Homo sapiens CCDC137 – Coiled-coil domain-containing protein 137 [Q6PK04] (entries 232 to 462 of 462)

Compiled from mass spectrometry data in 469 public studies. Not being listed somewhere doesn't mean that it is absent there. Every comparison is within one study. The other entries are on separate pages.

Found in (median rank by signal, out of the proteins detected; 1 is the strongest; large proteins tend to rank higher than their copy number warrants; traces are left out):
K029A cells — #4000 of 6600 (1 study)
HUVEC — #4300 of 7500 (4 studies, 2900 to 5800)
RS4;11 cells — #3700 of 5800 (1 study)
colorectal cancer organoids — #3900 of 6200 (1 study)
adrenal gland — #3900 of 6300 (1 study)
cervical squamous cell carcinoma cells — #3900 of 6300 (1 study)
LNCaP AI cells — #4100 of 6700 (1 study)
SET-2 cells — #3800 of 5900 (1 study)
A549 cells (Homo sapiens with Influenza B virus) — #3600 of 5300 (1 study)
pericytes (Homo sapiens with Human immunodeficiency virus 1 with Severe acute respiratory syndrome coronavirus 2) — #4000 of 6500 (1 study)
jejunal enterocytes — #3900 of 6200 (1 study)
BT-549 cells — #4300 of 7500 (1 study)
EOL-1 cells — #3800 of 5900 (1 study)
NCI-H929 cells — #4600 of 8500 (1 study)
Ishikawa cells — #4100 of 6800 (1 study)
glioblastoma cells — #4300 of 7200 (1 study)
U1 cells (Homo sapiens with Human immunodeficiency virus 1) — #4100 of 6400 (1 study)
ARPE-19 cells — #4600 of 8300 (1 study)
pluripotent stem cells — #3800 of 5600 (1 study)
neural stem cells — #4700 of 8400 (2 studies)
RCC4 cells — #4100 of 6300 (1 study)
iPSC-derived neural cells — #4600 of 8300 (1 study)
BJ-5ta cells — #4100 of 6400 (1 study)
WM239A cells — #4300 of 7200 (1 study)
brain endothelial cells — #4700 of 8500 (1 study)
Hep3B2.1-7 cells — #4200 of 6600 (1 study)
JJN-3 cells — #4800 of 8400 (1 study)
MV4-11 cells — #4500 of 7400 (3 studies, 3700 to 5200)
GP2d cells — #4100 of 6200 (1 study)
cultured cancer cells — #4800 of 8300 (1 study)
OVCAR-8 cells — #4300 of 6600 (1 study)
lymphoma cell lines — #5100 of 9100 (1 study)
AsPC-1 cells — #4300 of 6700 (1 study)
liver sinusoidal endothelial cells — #4400 of 6800 (1 study)
pericytes — #4300 of 6500 (1 study)
proximal tubular epithelial cells — #4300 of 6400 (1 study)
cholangiocytes — #4600 of 7500 (1 study)
CD34+ hematopoietic stem/progenitor cells — #4500 of 7000 (1 study)
SW1463 cells — #5000 of 8600 (1 study)
COR-L24 cells — #5000 of 8500 (1 study)
lung endothelial cells — #5000 of 8500 (1 study)
iPSC-derived midbrain progenitor cells — #4500 of 6700 (1 study)
pancreatic neuroendocrine neoplasm — #4600 of 7000 (1 study)
osteoblasts — #4600 of 7100 (1 study)
LS1034 cells — #5000 of 7900 (1 study)
Ewing sarcoma cells — #4800 of 7300 (1 study)
aortic endothelial cells — #5200 of 8600 (1 study)
dermal fibroblasts — #4800 of 7200 (2 studies, 4000 to 5600)
microglia — #4800 of 7200 (1 study)
SaOS-2 cells — #4700 of 7000 (1 study)
kidney endothelial cells — #5200 of 8500 (1 study)
GAMG cells — #4900 of 7400 (1 study)
leukemic stem/progenitor cells — #5100 of 7800 (1 study)
LP-1 cells — #5300 of 8100 (1 study)
cardiac endothelial cells — #5400 of 8400 (1 study)
A-498 cells — #5100 of 7400 (1 study)
TT cells — #5300 of 8100 (1 study)
mobilized peripheral blood CD34+ cells — #5400 of 8300 (1 study)
endothelial colony forming cells — #5400 of 8300 (1 study)
liver endothelial cells — #5500 of 8400 (1 study)
urothelial cells (Homo sapiens with BK polyomavirus) — #5200 of 7500 (1 study)
OPM-2 cells — #5500 of 8100 (1 study)
blood outgrowth endothelial cells — #5600 of 8300 (1 study)
lentoid bodies — #5800 of 8700 (1 study)
Flp-In T-REx 293 cells — #5700 of 8300 (1 study)
colorectal tumor — #6600 of 10000 (1 study)

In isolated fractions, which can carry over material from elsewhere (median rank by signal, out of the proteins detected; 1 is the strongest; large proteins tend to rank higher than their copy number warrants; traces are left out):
HCT116 cells, nucleoli — #95 of 970 (1 study)
U2OS cells, chromatin — #640 of 4400 (2 studies, 630 to 640)
HEK293 cells, Sarkosyl-soluble fraction — #840 of 3300 (1 study)
foreskin fibroblasts, nucleus — #970 of 4500 (1 study)
iPSC-derived cardiac fibroblast matrix, decellularized extracellular matrix — #1400 of 5700 (1 study)
MDA-MB-231 cells, nucleus — #1200 of 4600 (1 study)
HEK293F cells, nucleus — #1400 of 5100 (1 study)

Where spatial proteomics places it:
nucleus — U2OS cells, NCI-H1975 cells, NCI-H727 cells, Flp-In 293 cells, HEK293 cells, THP-1 cells, iNeurons, CFBE41o- cells

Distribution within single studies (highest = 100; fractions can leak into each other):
SK-BR-3 cells 100, HCC1954 cells 78, LCC2 cells 77, MCF7 cells 75, down to HCC1187 cells 50
induced pluripotent stem cells 100, embryoid bodies 92, foreskin fibroblasts 51
SIG-M5 cells 100, SKM-1 cells 96, SD-1 cells 95, PLB-985 cells 85, down to ML-2 cells 31
G-361 cells 100, SK-MEL-3 cells 100, A375 cells 78, SH-4 cells 67, down to RPMI-7951 cells 33
KYSE-270 cells 100, SU.86.86 cells 51, COR-L24 cells 20, TT cells 13
SK-N-AS cells 100, CAL-33 cells 65, HEK293T cells 60, Jurkat cells 43
HCT116 cells 100, U2OS cells 60, HEK293T cells 56, RPE1 cells 37
HLE cells 100, HLF cells 53, HepG2 cells 42, PLC/PRF/5 cells 37, down to Huh7 cells 14
NCI-H2030 cells 100, Jurkat cells 98, A431 cells 81, SK-MEL-2 cells 77, down to NCI-H1975 cells 33
HLE cells 100, HLF cells 53, HepG2 cells 42, HuH-1 cells 37, down to Huh7 cells 14
K562 cells 100, MOLM-16 cells 66, NOMO-1 cells 32
fractions of HEK293T cells: microsomes 100, REEP5-positive ER membrane vesicles 24, whole 23

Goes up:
human A375 melanoma cells | riboflavin-deficient vs 1 µM riboflavin medium, 144 h | 1.6x (n=5)
human A375 melanoma cells | CR-1-31-B (10 nM, 36 h) vs DMSO | 1.5x (n=4)
BRAF-inhibitor-resistant human A375R melanoma cells selected with PLX4032 | CR-1-31-B (10 nM, 36 h) vs DMSO | 1.5x (n=4)
human A549 cells | NS1 G184R vs NS1 G184 virus (S103/I106 background) | 2x (n=6)
human A549 cells | NS1 G184R vs NS1 G184 virus (F103/M106 background) | 2.6x (n=6)
human A549 cells | NS1 G184R vs NS1 G184 virus (dsRNA-binding mutant, F103/M106 background) | 2.3x (n=6)
human HCT116 cells with auxin-inducible degron-tagged UPF1 | auxin-induced UPF1 depletion (12 h) vs DMSO | 1.6x (n=3)
human HCT116 cells with auxin-inducible degron-tagged UPF1 | auxin-induced UPF1 depletion (15 h) vs DMSO | 1.7x (n=5)
human HCT116 cells with auxin-inducible degron-tagged UPF1 | auxin-induced UPF1 depletion (18 h) vs DMSO | 1.7x (n=5)
human HFFF-TERT fibroblasts | MG132 (from 2 h after infection) vs no MG132, in vaccinia virus infection at 12 h | 1.3x (n=3)
human HT-29 colorectal adenocarcinoma cells | 25 µM mitragynine (24 h) vs DMSO vehicle | 2.1x (n=5)
human HT-29 colorectal adenocarcinoma cells | 50 µM mitragynine (24 h) vs DMSO vehicle | 2.2x (n=5)
human Huh7 cells | 10 µM DUBTAC A1 (48 h) vs DMSO | 1.6x (n=3)
human induced pluripotent stem cells 201B7 vs human dermal fibroblasts HDF1388 in culture | iPSC 201B7 vs parental dermal fibroblasts | 2x (n=3)
human induced pluripotent stem cells differentiated into keratinocytes in culture | passage 0 vs day 17 of differentiation | 2x (n=5)
human MDA-MB-435 cells | CPYPP (10 µM, 24 h) vs untreated | 1.7x (n=2)
human PC3 prostate cancer cells | 10 µM KBU2046 (72 h) vs DMSO vehicle | 3.5x (n=3)
neurons differentiated from human pluripotent stem cells | fragile X syndrome vs control | 1.6x (n=4)
human UM-Chor1 chordoma cells expressing Cas9 | TBXT-inhibiting DARPin D4 vs control DARPin E3_5, both with non-targeting sgRNA | 1.8x (n=3)
human UM-Chor1 chordoma cells expressing Cas9 | TBXT-inhibiting DARPin D4 vs control DARPin E3_5, both with IGFBP3 knockout | 1.7x (n=3)

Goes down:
human 22Rv1 prostate cancer cells vs human RWPE-1 benign prostate epithelial cells | 22Rv1 prostate cancer cells vs benign RWPE-1 cells, both in MEM | 1.9x (n=3)
human A549 cells | PR8 wild-type influenza A virus infection vs mock | 2.3x (n=6)
human A549 cells | PR8 virus with NS1 F103/M106 infection vs mock | 2.7x (n=6)
human A549 lung adenocarcinoma cells pre-treated with interferon alpha | RTCB knockout vs non-targeting control, both pre-treated with interferon alpha | 1.9x (n=4)
human Calu-3 cells | SARS-CoV-2 infection (24 h) vs mock | 1.6x (n=3)
10-week cortical organoids differentiated from human induced pluripotent stem cells vs human induced pluripotent stem cells (UCLiOO017-A-1 line) | cortical organoids (IDMA medium) vs undifferentiated iPSCs | quantified only in iPSC (n=3)
human neural stem cells differentiated in culture for 14 days vs human neural stem cells in culture | 14 days of differentiation (PBS) vs undifferentiated | 2.3x (n=3)
embryoid bodies differentiated from human HS980 embryonic stem cells vs human HS980 embryonic stem cells | embryoid body differentiation vs undifferentiated stem cells | 1.4x (n=3)
human EW-7 Ewing sarcoma cells with doxycycline-inducible EWSR1-FLI1 shRNA | doxycycline-induced EWSR1-FLI1 knockdown vs untreated | 1.6x (n=3)
patient-derived GNS166 glioma stem cells cultured as adherent neural stem cell cultures | 5 µM FRB44 vs untreated | 1.9x (n=4)
patient-derived GNS166 glioma stem cells cultured as adherent neural stem cell cultures | 5 µM FRB56 vs untreated | 2.1x (n=4)
human HEK-293 cells with a doxycycline-inducible GFP-TDP-43 wild type transgene | doxycycline induction of GFP-TDP-43 wild type vs uninduced | 1.6x (n=4)
human HEK293T cells | chronic heat stress 39 °C for 4 days vs 37 °C, Hsp90α knockout | 2x (n=3)
human HEK293T cells | chronic heat stress 39 °C for 4 days vs 37 °C, Hsp90β knockout | 1.7x (n=3)
CD34-positive hematopoietic stem cells from mobilized peripheral blood of healthy donors, expanded in vitro | 14 days on 3D PDMS scaffolds vs day 0 | 3.7x (n=4)
human HT-1080 fibrosarcoma cells | miR-940 overexpression vs control pre-miR transfection | quantified only in control miR (n=4)
induced hepatocytes differentiated from human iPSCs in culture vs human induced pluripotent stem cells | induced hepatocytes vs iPSCs, both control | 2.4x (n=5)
human hiPSC-derived Ngn2-induced neurons vs human hiPSCs | Ngn2-induced neurons (18 days) vs hiPSCs | 3.1x (n=2)
H9 human embryonic stem cells differentiating into induced neurons by NGN2 induction | day 1 vs day 0 of neuronal differentiation | 1.3x (n=2)
H9 human embryonic stem cells differentiating into induced neurons by NGN2 induction | day 2 vs day 0 of neuronal differentiation | 1.8x (n=2)
H9 human embryonic stem cells differentiating into induced neurons by NGN2 induction | day 4 vs day 0 of neuronal differentiation | 1.8x (n=2)
H9 human embryonic stem cells differentiating into induced neurons by NGN2 induction | day 6 vs day 0 of neuronal differentiation | 2.1x (n=2); this study has 3 more such comparisons
human iPSC-derived cells carrying doxycycline-inducible NGN2, cultured feeder-free | day 7 of neuronal induction vs undifferentiated iPSCs | quantified only in iPSC (n=3)
human iPSC-derived cardiomyocytes | day 60 vs day 5 of maturation, cTnC D65A mutant | quantified only in D65A day 5 (n=3)
human induced pluripotent stem cells differentiated into keratinocytes in culture | day 17 of differentiation vs day 0 | 3.5x (n=5)
human KOLF2.1J iPSCs differentiated into neurons in culture | day 7 of neuronal differentiation vs undifferentiated iPSCs | 2.5x (n=5)
human KOLF2.1J iPSCs differentiated into neurons in culture | day 10 of neuronal differentiation vs undifferentiated iPSCs | 4.5x (n=5)
human KOLF2.1J iPSCs differentiated into neurons in culture | day 14 of neuronal differentiation vs undifferentiated iPSCs | 9x (n=5)
human KOLF2.1J iPSCs differentiated into neurons in culture | day 21 of neuronal differentiation vs undifferentiated iPSCs | 13x (n=5)
human KOLF2.1J iPSCs differentiated into neurons in culture | day 28 of neuronal differentiation vs undifferentiated iPSCs | 4.8x (n=5)
human Ff-I01 iPSCs differentiated into hepatocyte-like cells in 2D culture | day 21 of differentiation vs day 0 iPSCs | 1.7x (n=3)
chronically BRAF-inhibitor adapted human K029A melanoma cells | pitavastatin (24 h) vs DMSO, in LacZ-expressing cells | 1.4x (n=3)
lysosomes isolated by Lyso-IP from human K562 CRISPRi cells (total lysosomal extract) | ATP6V1E1 knockdown vs non-targeting control | 1.7x (n=3)
human LNCaP prostate cancer cells vs human RWPE-1 benign prostate epithelial cells | LNCaP prostate cancer cells vs benign RWPE-1 cells, both in MEM | 1.6x (n=3)
human LNCaP cells grown in charcoal-stripped serum medium | 10 nM R1881 vs ethanol vehicle | 1.5x (n=3)
human MCF7 breast cancer cells | long-term estrogen-deprived (LTED) cells in their own estrogen-free medium vs parental cells in normal medium | 1.6x (n=3)
human MCF7 breast cancer cells | long-term estrogen deprivation vs parental regular medium | 1.6x (n=3)
human MDA-MB-231 breast cancer cells | palbociclib (7 days) vs DMSO, in serum-containing medium | 2.1x (n=2)
human MDA-MB-231 breast cancer cells | palbociclib (7 days) vs DMSO, serum-free medium for the last 24 h | 1.8x (n=3)
human MOLM-14 acute myeloid leukemia cells | 100 nM crenolanib vs DMSO control | 1.7x (n=3)
human MV4-11 leukemia cells | PROTAC 43 (100 nM, 5 h) vs DMSO | 1.8x (n=4)
human MV4-11 leukemia cells | PROTAC 5a1 plus PROTAC 43 (100 nM each, 5 h) vs DMSO | 1.9x (n=4)
human OV231 ovarian cancer cells | wheldone (1 µM, 24 h) vs DMSO | 1.8x (n=3)
human high-grade serous ovarian cancer cells | BCL2 inhibitor (72 h) vs DMSO | quantified only in DMSO (n=3)
human high-grade serous ovarian cancer cells | MEK inhibitor (72 h) vs DMSO | 1.6x (n=3)
human PANC-1 pancreatic cancer cells | PRLX-93936 (500 nM, 10 h) vs DMSO | 1.9x (n=3)
human PaTu-8902 pancreatic cancer cells | 500 nM brequinar (24 h) vs DMSO | 1.4x (n=3)
human PaTu-8902 pancreatic cancer cells | 5 uM brequinar (24 h) vs DMSO | 2.3x (n=3)
human PaTu-8902 pancreatic cancer cells | 500 nM brequinar (7 days) vs DMSO | 2.2x (n=3)
human PaTu-8902 pancreatic cancer cells | 5 uM brequinar (7 days) vs DMSO | 3.8x (n=3)
human PaTu-8988T pancreatic cancer cells | 5 uM brequinar (24 h) vs DMSO | 2.9x (n=3)
human PC3 prostate cancer cells vs human RWPE-1 benign prostate epithelial cells | PC3 prostate cancer cells vs benign RWPE-1 cells, both in MEM | 1.6x (n=3)
human ReNcell neural stem cells differentiated into neurons | day 3 vs day 0 of neuronal induction, 2D culture | 1.9x (n=2)
human ReNcell neural stem cells differentiated into neurons | day 8 vs day 0 of neuronal induction, 2D culture | 2.3x (n=2)
human ReNcell neural stem cells differentiated into neurons | day 18 vs day 0 of neuronal induction, 2D culture | 2.3x (n=2)
human ReNcell neural stem cells differentiated into neurons | day 3 vs day 0 of neuronal induction, 3D culture | 1.8x (n=2); this study has 2 more such comparisons
human SEM B-cell acute lymphoblastic leukemia cells carrying an auxin-inducible degron on CTCF | CTCF degradation by IAA (48 h) vs untreated | 1.3x (n=3)
human SW1222 colorectal cancer cells | hypoxia vs normoxia, both at pH 6.4 | 2x (n=3)
human SW1222 colorectal cancer cells | acidic pH 6.4 vs pH 7.4, both in hypoxia | 1.7x (n=3)
PMA-differentiated human THP-1 macrophages | MVA infection (12 h) vs mock-infected (12 h) | 2.8x (n=2)
PMA-differentiated human THP-1 macrophages | MVA infection with cytosine arabinoside (12 h) vs mock-infected (12 h) | 2.9x (n=2)
PMA-differentiated human THP-1 macrophages | heat-inactivated MVA (12 h) vs mock-infected (12 h) | 1.7x (n=2)
PMA-differentiated human THP-1 macrophages vs human THP-1 cells | PMA-differentiated M0 macrophages vs undifferentiated THP-1 monocytes | 2.2x (n=3)
human U1 promonocytic cells latently infected with HIV-1 | prostratin vs untreated | 1.7x (n=3)
human U1 promonocytic cells latently infected with HIV-1 | DON vs untreated | 2.3x (n=3)
human U1 promonocytic cells latently infected with HIV-1 | DON plus prostratin vs untreated | 2.4x (n=3)
human U937 promonocytic cells | DON vs untreated | 1.5x (n=3)
human U937 promonocytic cells | DON plus prostratin vs untreated | 1.7x (n=3)
human WI-38 fibroblast cells | aging vs control | 1.7x

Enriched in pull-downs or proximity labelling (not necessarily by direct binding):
co-immunoprecipitations from human A549-ACE2 cells | anti-SND1 pull-down vs IgG, uninfected cells | 3x (n=2)
co-immunoprecipitations from human A549-ACE2 cells | anti-SND1 pull-down vs IgG, SARS-CoV-2 infected cells | 2.1x (n=2)
nuclear extract pull-downs from human diffuse midline glioma cells | CBX2 pull-down vs parental control | 2.3x (n=3)
tagged-bait pull-downs from human Flp-In T-REx 293 cells | ADAR1 p110 wild-type bait vs GFP control bait, no interferon | 26x (n=3)
tagged-bait pull-downs from human Flp-In T-REx 293 cells | ADAR1 p150 wild-type bait vs GFP control bait, no interferon | 10x (n=2)
tagged-bait pull-downs from human Flp-In T-REx 293 cells | ADAR1 p110 wild-type bait vs GFP control bait, interferon treated | 28x (n=3)
tagged-bait pull-downs from human Flp-In T-REx 293 cells | ADAR1 p150 wild-type bait vs GFP control bait, interferon treated | 9.2x (n=3)
UV-crosslinked human HCT116 cells, RNA-crosslinked proteins released by targeted RNase H digestion | RNase H digestion of full-length 45S rRNA vs no RNase H | 2.7x (n=4)
anti-DDX5 immunoprecipitates from human HCT116 cells | DDX5 IP vs IgG IP, mock-infected | quantified only in Mock DDX5 (n=2)
anti-DDX5 immunoprecipitates from human HCT116 cells | DDX5 IP vs IgG IP, SINV-infected | quantified only in SINV DDX5 (n=3)
anti-IGF2BP3 or control IgG immunoprecipitates from human HCT116 cells | anti-IGF2BP3 pull-down vs control IgG, DMSO vehicle | 21x (n=3)
anti-IGF2BP3 or control IgG immunoprecipitates from human HCT116 cells | anti-IGF2BP3 pull-down vs control IgG, tunicamycin | 24x (n=3)
anti-IGF2BP3 or control IgG immunoprecipitates from human HCT116 cells | anti-IGF2BP3 pull-down with RNase wash vs control IgG, DMSO vehicle | 21x (n=3)
anti-GFP pull-downs from human HEK293 cells expressing ZCCHC4-GFP vs anti-GFP pull-downs from human HEK293 cells expressing GFP | ZCCHC4-GFP pull-down vs GFP alone | quantified only in ZCCHC4-GFP (n=6)
StrepTactin pull-downs from human HEK293 Flp-In T-REx cells | G74V FUBI-eS30-StHA pull-down vs HASt-GFP pull-down | quantified only in G74V mutant (n=3)
streptavidin pull-downs from human HEK293 cells | EHMT2-BirA*Flag pull-down vs BirA*Flag alone | 6.8x (n=3)
human 293T cells | organic solvent extraction followed by Ti4+-IMAC capture vs total cell lysate | 21x (n=3)
BioID proximity-labeling samples from human HEK293T cells | DDX21 wild-type BioID vs GFP BioID control | 6.3x (n=3)
Strep pull-downs from human HEK293T cells | Strep-Nsp8 (with Nsp7) pull-down vs mock-transfected control pull-down | 4.7x (n=3)
streptavidin pull-downs of biotinylated proteins from human HEK293T cells expressing BioID-Myc constructs | BioID-Myc-EYA4 pull-down vs BioID-Myc alone | 2.6x (n=4)
anti-FLAG pull-downs from human HEK293T cells transfected with N-terminal Strep-Flag-tagged constructs | CEP70 CC1-2 fragment pull-down vs RAF1 control pull-down | quantified only in CEP70 CC1-2 (n=6)
anti-FLAG pull-downs from human HEK293T cells | FLAG-SpCas9 wild type pull-down vs FLAG empty vector | quantified only in Cas9 WT (n=3)
anti-dsRNA antibody pull-downs from RNase T1-treated human HEK293T cell lysate | K1 anti-dsRNA antibody pull-down vs control, after RNase T1 treatment | quantified only in K1 antibody (n=4)
anti-HA pull-downs from human HepG2-NTCP cells transfected with empty vector or HA-tagged hepatitis B virus core protein | HBc-HA pull-down vs empty vector control pull-down | quantified only in HBc-HA (n=3)
RIME pull-downs from human LNCaP prostate cancer cells | ARNTL pull-down vs IgG, cells in FBS | quantified only in ARNTL FBS (n=4)
RIME pull-downs from human MCF-7 cells | TRIM24 pull-down vs IgG | quantified only in MCF-7 TRIM24 (n=4)
RIME pull-downs from human MCF-7 cells | ERα pull-down vs IgG, both dTRIM24-treated | quantified only in ER dTRIM24 (n=4)
pull-downs from lysates of BRCA1-corrected human UWB1.289 ovarian cancer cells | MXP probe pull-down vs DMSO beads | quantified only in Corrected MXP (n=2)
pull-downs from lysates of BRCA1-corrected human UWB1.289 ovarian cancer cells | MXP probe pull-down vs negative-control probe MXP-NC | quantified only in Corrected MXP (n=2)

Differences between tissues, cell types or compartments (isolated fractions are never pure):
Homo sapiens | cancer-associated fibroblasts vs cancer cell lines | 2x lower (n=3)
Homo sapiens CD4+ T cells | nucleus vs cytosol, resting cells | 3.6x higher (n=3)
Homo sapiens cultured cells | nucleus vs cytoplasm in mock-infected cells | 77x higher (n=4)
Homo sapiens | fibroblasts vs iPSCs | 1.9x lower (n=3)
Homo sapiens | foreskin fibroblasts vs HS980 embryonic stem cells | 1.5x lower (n=3)
Homo sapiens foreskin fibroblasts | nuclear vs cytoplasmic fraction, mock-infected | quantified only in Nucleus mock (n=3)
Homo sapiens HEK293F cells | nuclear fraction vs cytoplasmic fraction | 11x higher (n=4)
human HEK293T cells expressing cleavable epitope-tagged REEP5 | microsomes vs cell lysate | 4.1x higher (n=3)
Homo sapiens | HepG2 cells vs PH5CH hepatocytes | 1.6x higher (n=3)
Homo sapiens | HLE cells vs PH5CH hepatocytes | 2.8x higher (n=3)
human neural stem cells | nucleus vs whole cell input | 1.9x higher (n=4)
human neural stem cells | nucleus vs cytosol | 1.9x higher (n=4)
Homo sapiens | hSYN1::dTomato+ neurons vs SOX2::EGFP+ progenitors at day 60 | 1.4x lower (n=3)

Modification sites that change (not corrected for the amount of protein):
S19 phosphorylation (Q6PK04): human NCI-H358 lung cancer cells | MRTX1257 (24 h) vs DMSO | 1.6x lower (n=4)
S19 phosphorylation (Q6PK04): human Jurkat T cells | activation for 6 h vs unstimulated | 1.9x higher (n=3)
S19 phosphorylation (Q6PK04): human MIA PaCa-2 pancreatic cancer cells | MRTX1257 (24 h) vs DMSO | 1.8x lower (n=4)
S19 phosphorylation (Q6PK04): human OVCAR5 ovarian cancer cells | cisplatin for 24 h vs untreated, V5 control cells | 1.7x lower (n=4)
S19 phosphorylation (Q6PK04): human OVCAR5 ovarian cancer cells | cisplatin for 24 h vs untreated, V5-CT45 cells | 1.8x lower (n=4)
S19 phosphorylation (Q6PK04): human PC3 prostate cancer cells | 10 µM KBU2046 (4 h) vs vehicle | 1.8x lower (n=3)
S19 phosphorylation (Q6PK04): human retinal pigment epithelial cells | okadaic acid vs untreated | 1.4x lower (n=3)
S19 phosphorylation (Q6PK04): human RPE1 epithelial cells | DYRK1B-SFB overexpression (doxycycline, 36 h) vs DYRK1B control line | 1.9x lower (n=2)
S19 phosphorylation (Q6PK04): human RPE-1 retinal pigment epithelial cells | DYRK1A(WT)-SFB overexpression vs parental | 1.8x lower (n=4)
S19 phosphorylation (Q6PK04): human RPE-1 retinal pigment epithelial cells | kinase-dead DYRK1A(K188R)-SFB vs wild-type DYRK1A-SFB overexpression | 1.6x higher (n=4)
S19 phosphorylation (Q6PK04): human SW837 colorectal cancer cells | MRTX1257 (24 h) vs DMSO | 1.7x lower (n=4)
S233 phosphorylation (Q6PK04): human A549 cells | HBSS starvation (1 h) vs fed DMEM | 2.3x lower (n=6)
S233 phosphorylation (Q6PK04): human cardiac myocytes (HCM) in culture | 10% serum (10 min) vs untreated | 7.3x higher (n=4)
S233 phosphorylation (Q6PK04): human PANC-1 pancreatic carcinoma cells | vvDD-IL2 vaccinia virus infection vs mock | 1.6x lower (n=4)